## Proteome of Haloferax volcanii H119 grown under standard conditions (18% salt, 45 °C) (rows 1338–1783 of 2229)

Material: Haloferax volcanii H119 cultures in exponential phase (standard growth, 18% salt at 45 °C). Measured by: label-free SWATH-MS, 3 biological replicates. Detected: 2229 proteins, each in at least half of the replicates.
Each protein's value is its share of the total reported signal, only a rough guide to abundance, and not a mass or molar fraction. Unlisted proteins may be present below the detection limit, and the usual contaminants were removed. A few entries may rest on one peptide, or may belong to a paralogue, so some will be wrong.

rank	gene_name	name	amount (ppm)
1338	HVO_2069	RND superfamily permease	93
1339	HVO_2087	glycoside hydrolase family protein	92
1340	HVO_2472	conserved hypothetical protein	92
1341	kdgA3	2-dehydro-3-deoxy-phosphogluconate aldolase, bacterial-type	92
1342	kdgK2	2-dehydro-3-deoxygalactonokinase	92
1343	HVO_1859	UPF0104 family protein	92
1344	HVO_B0074	DUF917 family protein	92
1345	agl10	Low-salt glycan biosynthesis hexosyltransferase Agl10	92
1346	guaB2	inosine-5'-monophosphate dehydrogenase	92
1347	HVO_A0280	IclR family transcription regulator	92
1348	HVO_0228	ParA domain protein	91
1349	HVO_1127	Uncharacterized protein	91
1350	HVO_A0443	DUF8045 domain-containing protein	91
1351	dppA2	ABC-type transport system periplasmic substrate-binding protein (probable substrate dipeptide/oligopeptide)	90
1352	HVO_0212	glyoxalase domain protein	90
1353	HVO_2229	flavin-containing amine-oxidoreductase	90
1354	HVO_1563	DUF8097 domain-containing protein	90
1355	asd	aspartate-semialdehyde dehydrogenase	90
1356	fadM2	proline dehydrogenase	90
1357	HVO_2930	GNAT family acetyltransferase	90
1358	HVO_2972	Uncharacterized protein	89
1359	aspC4	pyridoxal phosphate-dependent aminotransferase (probable aspartate aminotransferase)	89
1360	HVO_2265	Transcription factor CBF/NF-Y/archaeal histone domain-containing protein	89
1361	udg2	uracil-DNA glycosylase superfamily protein	88
1362	boa3	HTH-10 family transcription regulator	88
1363	HVO_0215	iron-sulfur protein (4Fe-4S)	88
1364	HVO_1567	beta-lactamase domain protein	88
1365	lhr2	ATP-dependent DNA helicase	88
1366	thiQ	ABC-type transport system ATP-binding protein (probable substrate thiamine)	88
1367	HVO_0232	Uncharacterized protein	87
1368	HVO_C0050	Uncharacterized protein	87
1369	HVO_C0051	HTH domain protein	87
1370	uppS2	tritrans,polycis-undecaprenyl-diphosphate synthase (geranylgeranyl-diphosphate specific)	87
1371	ohyA	oleate hydratase	87
1372	HVO_0300	Radical SAM domain protein	87
1373	HVO_A0501	homolog to S-adenosylmethionine-dependent methyltransferase	86
1374	HVO_2096	homolog to NAD-dependent epimerase/dehydratase	86
1375	idiA	isopentenyl-diphosphate delta-isomerase, type I	86
1376	HVO_B0279	probable S-adenosylmethionine-dependent methyltransferase	86
1377	HVO_0585	probable oxidoreductase (aldo-keto reductase family protein)	85
1378	HVO_1991	ABC-type transport system periplasmic substrate-binding protein	85
1379	lpl	lipoate-protein ligase	85
1380	gcvT	glycine cleavage system protein T	85
1381	HVO_0229	DUF7847 domain-containing protein	85
1382	ptsH3	phosphocarrier protein HPr	84
1383	HVO_0105	FAD-dependent oxidoreductase	84
1384	HVO_A0469	pirin domain protein	84
1385	htpX3	HtpX-like protease	84
1386	lipA	lipoate synthase	83
1387	HVO_B0300	Uricase	83
1388	HVO_0019	probable S-adenosylmethionine-dependent methyltransferase (homolog to 24-sterol C-methyltransferase)	82
1389	nthA	endonuclease III	82
1390	HVO_0093	Uncharacterized protein	82
1391	HVO_1313	probable S-adenosylmethionine-dependent methyltransferase	82
1392	HVO_1479	TIGR03663 family protein	82
1393	gltP2	SDF family transport protein (probable substrate glutamate/aspartate)	82
1394	HVO_0754	Uncharacterized protein	81
1395	pchA2	ion channel pore / TrkA domain protein	81
1396	HVO_2342	MATE efflux family protein	81
1397	HVO_1024	acetyl-CoA C-acetyltransferase small subunit	81
1398	HVO_1032	probable S-adenosylmethionine-dependent methyltransferase	80
1399	HVO_2169	DUF7982 domain-containing protein	80
1400	cirB	KaiC-type circadian clock protein CirB	80
1401	HVO_1293	LacC domain protein	80
1402	HVO_0140	DUF460 domain protein	80
1403	HVO_A0415	cyclase family protein	80
1404	tsgD3	ABC-type transport system ATP-binding protein (probable substrate sugar)	80
1405	HVO_1597	Transcriptional initiation protein Tat	80
1406	phnD1	ABC-type transport system periplasmic substrate-binding protein (probable substrate phosphate/phosphonate)	80
1407	HVO_0244	transport protein (probable substrate zinc/cadmium/cobalt)	80
1408	dppD11	ABC-type transport system ATP-binding protein (probable substrate dipeptide/oligopeptide)	79
1409	acs2	acyl-CoA synthetase	79
1410	hypE2	hydrogenase expression/formation protein	79
1411	hdrA	Dihydrofolate reductase HdrA	78
1412	ferA4	ferredoxin (2Fe-2S)	78
1413	HVO_0736	DUF302 family protein	78
1414	aspC2	pyridoxal phosphate-dependent aminotransferase (probable aspartate aminotransferase)	78
1415	HVO_B0135	DUF7847 domain-containing protein	78
1416	mntH1	NRAMP family transport protein MntH (probable substrate manganese)	78
1417	HVO_0052	TrkA-C domain protein	78
1418	HVO_A0047	UspA domain protein	78
1419	HVO_0425	glyoxalase domain protein (homolog to catechol-2,3-dioxygenase)	78
1420	hyuA1	N-methylhydantoinase (ATP-hydrolyzing) A	77
1421	aroQ	chorismate mutase	77
1422	HVO_2684	UspA domain protein	77
1423	HVO_1863	DUF7123 domain-containing protein	77
1424	HVO_2710	homolog to archaease	77
1425	HVO_B0354	Pentapeptide repeat domain protein	77
1426	HVO_2914	Uncharacterized protein	77
1427	HVO_2709	GNAT family acetyltransferase	77
1428	HVO_2851	UPF0179 family protein	77
1429	HVO_1431	homolog to virus structural protein HRPV1-VP4	77
1430	HVO_2083	ABC-type transport system ATP-binding protein (probable substrate macrolides)	77
1431	HVO_2328	Uncharacterized isochorismatase family protein HVO_2328	77
1432	HVO_2298	GTP cyclohydrolase 1 domain protein	76
1433	HVO_A0177	ABC-type transport system ATP-binding protein	76
1434	HVO_2248	Uncharacterized motility-related protein HVO_2248	76
1435	HVO_0568	TrmB family transcription regulator	76
1436	HVO_A0554	major facilitator superfamily transport protein	76
1437	kynU	kynureninase	76
1438	leuA1	2-isopropylmalate synthase / (R)-citramalate synthase	76
1439	HVO_1564	UCP012666 family protein	76
1440	HVO_0953	DUF304 domain protein	75
1441	hemAT1	transducer protein HemAT	75
1442	maoC2	MaoC domain protein	75
1443	moaB	molybdopterin adenylyltransferase	75
1444	HVO_0428	UspA domain protein	75
1445	dppB14	ABC-type transport system permease protein (probable substrate dipeptide/oligopeptide)	75
1446	entB2	isochorismatase family protein	75
1447	phr2	deoxyribodipyrimidine photolyase	74
1448	HVO_1389	probable S-adenosylmethionine-dependent methyltransferase	74
1449	corA	magnesium transport protein CorA	74
1450	HVO_2966	Uncharacterized protein	74
1451	HVO_0865	FkbM family methyltransferase	74
1452	dtdA	D-aminoacyl-tRNA deacylase	74
1453	dppF12	ABC-type transport system ATP-binding protein (probable substrate dipeptide/oligopeptide)	74
1454	HVO_1250	redoxin domain protein	73
1455	HVO_0260	homolog to phage PhiH1 repressor protein	73
1456	HVO_2867	Hydrogenase maturation nickel metallochaperone HypA	73
1457	aglQ	Archaeal glycosylation protein Q	73
1458	HVO_0396	FAD-dependent oxidoreductase (homolog to geranylgeranyl reductase)	73
1459	HVO_2704	DUF1628 domain protein	73
1460	HVO_B0131	HTH domain protein	73
1461	HVO_0656	DUF2103 family protein	73
1462	HVO_B0017	Uncharacterized protein	72
1463	HVO_A0093	IclR family transcription regulator	72
1464	HVO_2522	Lrp/AsnC family transcription regulator	72
1465	tsgC11	ABC-type transport system permease protein (probable substrate sugar)	72
1466	HVO_0174	Uncharacterized protein	71
1467	endV	endonuclease V	71
1468	nosL2	NosL family protein	71
1469	HVO_0931	UspA domain protein	71
1470	HVO_0687	M20 family amidohydrolase	71
1471	HVO_1358	receiver box response regulator	71
1472	HVO_0895	Uncharacterized protein	71
1473	lhr1	ATP-dependent DNA helicase	71
1474	HVO_A0048	Amphi-Trp domain-containing protein	70
1475	HVO_1437	Recombinase RecA	70
1476	HVO_2860	DUF181 family protein	70
1477	HVO_2928	HTH-10 family transcription regulator	70
1478	dppD12	ABC-type transport system ATP-binding protein (probable substrate dipeptide/oligopeptide)	69
1479	HVO_0330	DUF502 family protein	69
1480	HVO_1442	ABC-type transport system permease protein	69
1481	HVO_2924	MOSC domain protein	68
1482	ferB1	ferredoxin (3Fe-4S)(4Fe-4S), zinc-containing	68
1483	HVO_1856	Alpha hydrolase	68
1484	HVO_A0009	probable S-adenosylmethionine-dependent methyltransferase	68
1485	agl6	Low-salt glycan biosynthesis hexosyltransferase Agl6	68
1486	bgaH	beta-D-galactosidase	68
1487	HVO_2067	TetR family transcription regulator	68
1488	HVO_B0156	Uncharacterized protein	67
1489	HVO_2540	Uncharacterized protein	67
1490	HVO_0775	amidohydrolase family protein	67
1491	hsp20E	Hsp20-type molecular chaperone	67
1492	dppC11	ABC-type transport system permease protein (probable substrate dipeptide/oligopeptide)	67
1493	HVO_1889	PIN domain-containing protein	66
1494	HVO_0597	OsmC family protein	66
1495	hel2	probable DEAD/DEAH box helicase	66
1496	btuF	ABC-type transport system periplasmic substrate-binding protein (probable substrate cobalamin)	66
1497	aor3	aldehyde ferredoxin oxidoreductase	66
1498	HVO_1282	PtpS family protein	66
1499	cysE	serine O-acetyltransferase	66
1500	aroE2	shikimate dehydrogenase (nonfunctional)	65
1501	acs9	acyl-CoA synthetase	65
1502	HVO_2933	DUF8124 domain-containing protein	65
1503	HVO_0097	YkgJ family cysteine cluster protein	65
1504	HVO_0608	oxidoreductase (homolog to zinc-containing alcohol dehydrogenase)	65
1505	acs7	acyl-CoA synthetase	65
1506	HVO_2921	Uncharacterized protein	64
1507	HVO_1472	Cell surface protein	64
1508	HVO_C0002	Uncharacterized protein	64
1509	HVO_1595	DUF7122 domain-containing protein	64
1510	HVO_B0115	fumarylacetoacetase family protein	64
1511	HVO_0033	UspA domain protein	64
1512	ptsH1	Phosphocarrier protein HPr	64
1513	HVO_0739	Uncharacterized protein	63
1514	ginS	DNA replication factor GINS	63
1515	HVO_1283	oxidoreductase (homolog to zinc-containing alcohol dehydrogenase / threonine 3-dehydrogenase)	63
1516	sec11b	signal peptidase I	63
1517	HVO_1548	Lipoprotein	63
1518	HVO_2983	IMPACT family protein	63
1519	hadL	haloacid dehalogenase, type II	62
1520	HVO_2979	CobW domain protein	62
1521	ptfB	PTS system fructose-specific EIIB component	62
1522	gatC	aspartyl/glutamyl-tRNA(Asn/Gln) amidotransferase subunit C	62
1523	HVO_2250	HGPRTase-like protein 2	62
1524	HVO_2893	DsrE domain protein	62
1525	coaD	phosphopantetheine adenylyltransferase	62
1526	HVO_1471	reductase (probable nitrate reductase / sulfite dehydrogenase)	62
1527	HVO_B0146	aminotransferase class V	62
1528	HVO_3009	UspA domain protein	62
1529	HVO_1941	AAA-type ATPase (MoxR subfamily)	62
1530	HVO_A0466	Uncharacterized protein	62
1531	phnC1	ABC-type transport system ATP-binding protein (probable substrate phosphate/phosphonate)	61
1532	HVO_B0202	sensor box protein	61
1533	thi4	Thiamine thiazole synthase	61
1534	HVO_2912	PfpI family protease	61
1535	fadA2	enoyl-CoA hydratase	61
1536	bdb	diaminobutyrate decarboxylase	61
1537	cobY	adenosylcobinamide-phosphate guanylyltransferase	60
1538	HVO_2057A	small CPxCG-related zinc finger protein	60
1539	pth	peptidyl-tRNA hydrolase	60
1540	HVO_0179	Lrp/AsnC family transcription regulator / TrkA domain protein	60
1541	HVO_2286	Lipoprotein	60
1542	HVO_2681	HTH domain protein	60
1543	htpX2	HtpX-like protease	60
1544	HVO_0781	S-adenosylmethionine hydroxide adenosyltransferase family protein	60
1545	dppC14	ABC-type transport system permease protein (probable substrate dipeptide/oligopeptide)	60
1546	HVO_0328	GalE family epimerase/dehydratase	60
1547	HVO_1633	UPF0342 family protein	60
1548	HVO_1011	Thioredoxin domain protein	60
1549	HVO_2637	Uncharacterized protein	60
1550	dppA8	ABC-type transport system periplasmic substrate-binding protein (probable substrate dipeptide/oligopeptide)	60
1551	HVO_1609	DUF4349 domain protein	59
1552	HVO_A0254	DUF234 domain protein	59
1553	HVO_0418	homolog to haloviral protein	59
1554	cheW1	purine-binding taxis protein CheW	59
1555	rad3a	DNA repair helicase Rad3	59
1556	HVO_2683	5'-nucleotidase family hydrolase	59
1557	HVO_1740	Uncharacterized protein	59
1558	HVO_A0160	sensor box histidine kinase	59
1559	HVO_1995	Profilin fold domain-containing protein	58
1560	dna2	ATP-dependent DNA helicase Dna2	58
1561	HVO_C0067	FAD-dependent oxidoreductase	58
1562	rpl8e	50S ribosomal protein L8e	58
1563	orc15	Orc1-type DNA replication protein	58
1564	HVO_B0110	oxidoreductase (homolog to zinc-containing alcohol dehydrogenase)	58
1565	HVO_2866	Flagella cluster protein	57
1566	maoC1	MaoC domain protein	57
1567	pdxA	4-hydroxythreonine-4-phosphate dehydrogenase	57
1568	nob1	rRNA maturation endonuclease Nob1	57
1569	HVO_2634	Uncharacterized protein	57
1570	rpl37e	50S ribosomal protein L37e	57
1571	ssuA	ABC-type transport system periplasmic substrate-binding protein (probable substrate nitrate/sulfonate/bicarbonate)	57
1572	fadA4	enoyl-CoA hydratase	57
1573	HVO_0758	Zinc finger mu-protein HVO_0758	57
1574	HVO_2230	HAD superfamily hydrolase	57
1575	HVO_0958	Transporter	57
1576	HVO_1023	Uncharacterized protein	56
1577	HVO_0380	Uncharacterized protein	56
1578	HVO_2381	UPF0272 family protein	56
1579	HVO_A0027	HTH domain protein	56
1580	HVO_2898	DUF7988 domain-containing protein	56
1581	HVO_0266	UPF0395 family protein	56
1582	HVO_2020	DUF502 family protein	55
1583	bcp2	homolog to peroxiredoxin	55
1584	HVO_0685	DUF3100 family protein	55
1585	HVO_B0132	PQQ repeat protein	55
1586	cirD	KaiC-type circadian clock protein CirD	55
1587	orc16	Orc1-type DNA replication protein	54
1588	tatCt	Sec-independent protein translocase protein TatCt	54
1589	rpl11	Large ribosomal subunit protein uL11	54
1590	HVO_B0259	Domain of unknown function domain-containing protein	54
1591	xsa	alpha-L-arabinofuranosidase	54
1592	HVO_0989	Uncharacterized protein	54
1593	HVO_0224	DUF8080 domain-containing protein	54
1594	maoC3	MaoC domain protein	54
1595	HVO_0234	HVO-0234-like beta-propeller domain-containing protein	53
1596	HVO_A0083	Rieske-type iron-sulfur protein (2Fe-2S)	53
1597	HVO_0866	homolog to alanine-tRNA ligase	53
1598	HVO_1584	GNAT family acetyltransferase	53
1599	manC	mannose-1-phosphate guanylyltransferase	53
1600	HVO_1667	TrmB family transcription regulator	53
1601	uppS1	tritrans,polycis-undecaprenyl-diphosphate synthase (geranylgeranyl-diphosphate specific)	53
1602	HVO_0762	NUDIX family hydrolase	53
1603	HVO_1902	Uncharacterized protein	53
1604	ptfC	PTS system fructose-specific EIIC component	53
1605	HVO_A0470	glyoxalase domain protein	53
1606	HVO_2382	Uncharacterized protein	53
1607	HVO_1974	DUF7968 domain-containing protein	53
1608	HVO_2203	Uncharacterized protein	53
1609	HVO_1696	L-lactate permease	52
1610	HVO_2510	GNAT family acetyltransferase	52
1611	dppA9	ABC-type transport system periplasmic substrate-binding protein (probable substrate dipeptide/oligopeptide)	52
1612	HVO_A0444	DUF7964 domain-containing protein	52
1613	HVO_0873	PgpA domain protein	52
1614	citG	triphosphoribosyl-dephospho-CoA synthase	51
1615	tif1A1	translation initiation factor aIF-1A	51
1616	HVO_0413	Uncharacterized protein	51
1617	uvrC	UvrABC system protein C	51
1618	panE	2-dehydropantoate 2-reductase	51
1619	rpl43e	50S ribosomal protein L43e	50
1620	HVO_B0113	probable F420-dependent oxidoreductase	50
1621	HVO_B0116	probable oxidoreductase (short-chain dehydrogenase family)	50
1622	aglE	Glycosyltransferase AglE	50
1623	HVO_0391	DUF1028 family protein	50
1624	HVO_1409	YwrF family protein	50
1625	HVO_1734	Uncharacterized protein	50
1626	artA	Archaeosortase A	50
1627	sph4	Smc-like protein Sph4	49
1628	HVO_B0096	homolog to sugar epimerase/dehydratase	49
1629	HVO_1619	Uncharacterized protein	49
1630	cmi2	ArsR family transcription regulator	49
1631	HVO_A0395	Uncharacterized protein	49
1632	aglD	Glycosyltransferase AglD	49
1633	HVO_1923	probable 16S rRNA maturation protein	49
1634	dppD9	ABC-type transport system ATP-binding protein (probable substrate dipeptide/oligopeptide)	49
1635	HVO_2047	AlkP-core domain protein	49
1636	HVO_C0076	IclR family transcription regulator	49
1637	HVO_1614	Uncharacterized protein	49
1638	nreA	DNA repair protein NreA	49
1639	HVO_1783	DUF7119 domain-containing protein	49
1640	HVO_2190	gluconate permease	49
1641	orc3	Orc1-type DNA replication protein	49
1642	HVO_0959	DUF2071 family protein	49
1643	HVO_0514	DUF309 family protein	49
1644	mutLa	DNA mismatch repair protein MutL	48
1645	HVO_B0072	HTH-10 family transcription regulator	48
1646	hda1	HdaI-type histone deacetylase	48
1647	HVO_1742	Plasmid pRiA4b Orf3-like domain-containing protein	48
1648	prmC	protein N5-glutamine methyltransferase	48
1649	cbiP	adenosylcobyrate synthase	48
1650	HVO_0742	Uncharacterized protein	47
1651	pelA	mRNA surveillance protein pelota	47
1652	grx2	glutaredoxin	47
1653	HVO_B0174	Uncharacterized protein	47
1654	HVO_A0245	HTH domain protein	46
1655	rnp2	ribonuclease P protein component 2	46
1656	HVO_B0016	SpoVT-AbrB domain-containing protein	46
1657	HVO_0430	UPF0146 family protein	46
1658	sfuC	ABC-type transport system ATP-binding protein (probable substrate iron)	46
1659	mrpD1	Mrp-type sodium/proton antiporter system subunit D1	46
1660	menC	o-succinylbenzoate synthase	46
1661	nadK1	probable NAD kinase (polyphosphate/ATP)	46
1662	HVO_0010	MJ0936 family phosphodiesterase	46
1663	HVO_B0102	glycoside hydrolase family protein	46
1664	HVO_2569	Putative peptidase inhibitor domain-containing protein	45
1665	HVO_0596	DUF8054 domain-containing protein	45
1666	acs8	acyl-CoA synthetase	45
1667	HVO_0586	HAD superfamily hydrolase	45
1668	HVO_2967	Recombinase RecA	45
1669	HVO_0067	small CPxCG-related zinc finger protein	45
1670	sppA1	signal peptide peptidase SppA	45
1671	HVO_2228	PHP domain protein	45
1672	nuoH	NADH dehydrogenase-like complex subunit H	45
1673	cofG	7,8-didemethyl-8-hydroxy-5-deazariboflavin synthase subunit 1	45
1674	aglJ	Glycosyltransferase AglJ	44
1675	aroK	shikimate kinase, archaeal-type	44
1676	HVO_B0075	DUF917 family protein	44
1677	HVO_1135	homolog to S-adenosylmethionine-dependent methyltransferase	44
1678	HVO_2332	Uncharacterized protein	44
1679	HVO_0941	DsbD-TM domain protein	44
1680	tsgC1	ABC-type transport system permease protein (probable substrate sugar)	44
1681	HVO_2161	Secreted glycoprotein	44
1682	queE	7-carboxy-7-deazaguanine synthase	44
1683	HVO_A0406	SHOCT domain-containing protein	44
1684	HVO_B0199	deaminase domain protein	44
1685	hyuB1	N-methylhydantoinase (ATP-hydrolyzing) B	43
1686	HVO_1636	DUF8049 domain-containing protein	43
1687	dppA16	ABC-type transport system periplasmic substrate-binding protein (probable substrate dipeptide/oligopeptide)	43
1688	HVO_0099A	Uncharacterized protein	43
1689	gptA1	probable phosphoribosyltransferase	43
1690	thiC	phosphomethylpyrimidine synthase	43
1691	trxA5	thioredoxin	43
1692	HVO_0545	HTH domain protein	43
1693	HVO_B0378	probable PP	43
1694	xacB	L-arabinose 1-dehydrogenase (NAD(P)(+))	43
1695	HVO_B0345	homolog to mandelate racemase / homolog to muconate lactonizing enzyme	43
1696	HVO_A0335	DUF1028 family protein	43
1697	HVO_A0430	DUF1611 family protein	42
1698	HVO_1016	Probable metalloprotease HVO_1016	42
1699	HVO_2064	Uncharacterized protein	42
1700	soxA1	sarcosine oxidase	42
1701	HVO_B0153	CapB domain protein	42
1702	HVO_0655	GalE family epimerase/dehydratase	42
1703	gcvH	glycine cleavage system protein H	42
1704	iscU	iron-sulfur cluster assembly protein	42
1705	HVO_0405	Probable cell surface fusion protein HVO_0405	42
1706	HVO_1532	DUF368 family protein	41
1707	oadhA3	2-oxoacid dehydrogenase E1 component alpha subunit	41
1708	hsp20C	Hsp20-type molecular chaperone	41
1709	HVO_2019	PRC domain protein	41
1710	HVO_A0527	IclR family transcription regulator	41
1711	HVO_1620	XerC/D-like integrase	41
1712	HVO_0675	pantoate kinase	41
1713	HVO_A0074	AAA-type ATPase domain protein	41
1714	HVO_0807	DUF7979 domain-containing protein	41
1715	HVO_B0267	peptidase M24 family protein (homolog to ectoine hydrolase)	41
1716	HVO_2521	DUF21/CBS domain protein	41
1717	HVO_A0002	Uncharacterized protein	41
1718	HVO_2629	HTR-like protein	40
1719	ssuB	ABC-type transport system ATP-binding protein (probable substrate nitrate/sulfonate/bicarbonate)	40
1720	mmsA	methylmalonate-semialdehyde dehydrogenase	40
1721	HVO_A0558	ABC-type transport system periplasmic substrate-binding protein	40
1722	HVO_2255	GIY-YIG domain-containing protein	40
1723	HVO_2291	Uncharacterized protein	40
1724	HVO_1146	KEOPS complex Pcc1-like subunit	39
1725	HVO_A0286	DUF187 family protein	39
1726	HVO_2531	ZIP family metal transporter	39
1727	HVO_0057	Uncharacterized protein	39
1728	HVO_B0077	DUF917 family protein	39
1729	HVO_0037	Phosphodiesterase domain protein	39
1730	HVO_C0028	Uncharacterized protein	39
1731	HVO_2343	Uncharacterized protein	39
1732	HVO_B0083	gluconolactonase family protein	39
1733	HVO_A0401	Fido domain protein	39
1734	HVO_1698	CBS/parB domain protein	38
1735	HVO_1988	GATase domain protein	38
1736	HVO_B0095	UspA domain protein	38
1737	surE1	5'-nucleotidase SurE	38
1738	HVO_2164	ABC-type transport system permease protein	38
1739	HVO_2276	ATP-binding protein	38
1740	HVO_0707	homolog to Rieske iron sulfur protein	38
1741	HVO_2173	DUF1616 family protein	38
1742	HVO_1927	DUF389 family protein	38
1743	thiE	thiamine-phosphate synthase	38
1744	HVO_1171	DUF2797 family protein	38
1745	HVO_2107	UPF0047 family protein	38
1746	HVO_0402	DUF124 family protein	37
1747	HVO_A0316	DUF7847 domain-containing protein	37
1748	HVO_0162	peptidase M48 family protein	37
1749	hcpC	halocyanin	37
1750	vapC	homolog to endonuclease VapC	37
1751	HVO_1787	DUF8134 domain-containing protein	37
1752	HVO_0506	ABC-type transport system ATP-binding/permease protein	37
1753	HVO_1900	DUF188 family protein	37
1754	sod1	Superoxide dismutase [Mn] 1	37
1755	HVO_2253	Uncharacterized protein	37
1756	HVO_A0040	small CPxCG-related zinc finger protein	37
1757	HVO_0764	Luciferase	37
1758	narC2	homolog to respiratory nitrate reductase b-type cytochrome subunit	37
1759	pilA6	pilin PilA	36
1760	hit1	histidine triad family protein (homolog to bis(5'-nucleosyl)-tetraphosphatase)	36
1761	petB	cytochrome bc1 complex cytochrome b subunit	36
1762	HVO_2275	N-6 adenine-specific DNA methylase domain protein	36
1763	hit2	histidine triad family protein (homolog to bis(5'-nucleosyl)-tetraphosphatase)	36
1764	ssuC	ABC-type transport system permease protein (probable substrate nitrate/sulfonate/bicarbonate)	35
1765	xacF	Alpha-ketoglutarate semialdehyde dehydrogenase	35
1766	HVO_1017	ketosamine kinase domain protein	35
1767	HVO_2763	homolog to ribonuclease Z	35
1768	HVO_2167	DUF4350 domain protein	35
1769	HVO_2607	PQQ repeat protein	35
1770	mrpA	Mrp-type sodium/proton antiporter system subunit A	35
1771	HVO_A0600	Uncharacterized protein	35
1772	HVO_A0419	HTH domain protein	35
1773	mrpE	Mrp-type sodium/proton antiporter system subunit E	35
1774	HVO_2875	probable S-adenosylmethionine-dependent methyltransferase	35
1775	trkH2	Trk-type transport system (probable substrate potassium)	35
1776	HVO_2814	DNA N-glycosylase	35
1777	HVO_1184	DUF1511 family protein	34
1778	HVO_1591	Alpha/beta hydrolase fold protein	34
1779	HVO_2106	DeoC family aldolase	34
1780	ppk2	polyphosphate kinase	34
1781	HVO_1814	Peptidase M23 family protein	34
1782	HVO_C0054	Tat (Twin-arginine translocation) pathway signal sequence domain protein	33
1783	nosF	ABC-type transport system ATP-binding protein (probable substrate copper)	33